# Transposase (PP_3984), Pseudomonas putida

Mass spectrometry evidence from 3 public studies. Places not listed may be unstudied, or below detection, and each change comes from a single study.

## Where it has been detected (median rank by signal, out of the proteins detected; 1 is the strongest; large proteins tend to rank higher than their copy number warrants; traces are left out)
- cultured cells  rank 1300 of 2100 (3 studies, 630 to 2300)

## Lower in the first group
- L-malate added to D-alanine vs D-alanine alone — engineered Pseudomonas putida KT2440 strain grown in M9 minimal medium — 2x (n=3)
- 50 uM PQQ vs DMSO, start-phase culture — Pseudomonas putida KT2440 cells — 2.5x (n=4)